# Small-molecule composition of WM3000 human melanoma xenograft tumours in mice on a control diet

WM3000 is an NRAS-mutant human melanoma line. Tumours grown from it in immunocompromised mice fed a control diet were harvested, snap-frozen and extracted for targeted metabolite measurement. The panel covers amino acids, biogenic amines, small organic acids, free fatty acids and bile acids.

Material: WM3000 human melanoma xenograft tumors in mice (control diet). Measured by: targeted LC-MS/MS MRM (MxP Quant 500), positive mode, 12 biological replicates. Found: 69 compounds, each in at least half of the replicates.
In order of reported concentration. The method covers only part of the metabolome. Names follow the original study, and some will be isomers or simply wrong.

Molecule	Detected in
Lactic acid	12/12
Glutamic acid	12/12
Taurine	12/12
Alanine	12/12
Glutamine	12/12
Glycine	12/12
Aspartic acid	12/12
Threonine	12/12
Proline	12/12
Cysteine	12/12
Serine	12/12
Lysine	12/12
Asparagine	12/12
Valine	12/12
Choline	12/12
Leucine	12/12
Succinic acid	12/12
Tyrosine	12/12
Oleic acid	12/12
Citrulline	12/12
Methionine	12/12
Isoleucine	12/12
Histidine	12/12
Phenylalanine	12/12
trans-4-Hydroxyproline	12/12
Hypoxanthine	12/12
Arginine	12/12
Tryptophan	12/12
Spermidine	12/12
2-Aminobutyric acid	12/12
2-Aminoadipic acid	12/12
Creatinine	12/12
Ornithine	12/12
3-Hydroxyglutaric acid	12/12
beta-Alanine	12/12
Arachidonic acid	12/12
Xanthine	12/12
Betaine	12/12
Homocysteine	12/12
Linoleic acid	12/12
DHA	12/12
Putrescine	12/12
Spermine	12/12
Sarcosine	12/12
FA 21:1	12/12
Proline betaine	12/12
FA 20:2	12/12
Methionine sulfoxide	12/12
1-Methylhistidine	12/12
Anserine	12/12
GABA	12/12
3-Methylhistidine	12/12
Dimethylarginine	12/12
Carnosine	12/12
Histamine	10/12
cis-Aconitic acid	12/12
Eicosatrienoic acid	12/12
Indoxyl sulfate	12/12
Homoarginine	12/12
p-Cresol sulfate	12/12
5-Aminopentanoic acid	12/12
SDMA	12/12
Cystine	12/12
Serotonin	12/12
Taurocholic acid	12/12
Phenylacetylglycine	11/12
Tauromuricholic acid	12/12
3-Aminobutyric acid	12/12
Taurodeoxycholic acid	12/12

Lactic acid is by far the most abundant metabolite measured, with glutamic acid, taurine, alanine and glutamine next. The tissue is a mix of human tumour cells and mouse stroma and blood, and the profile reflects both.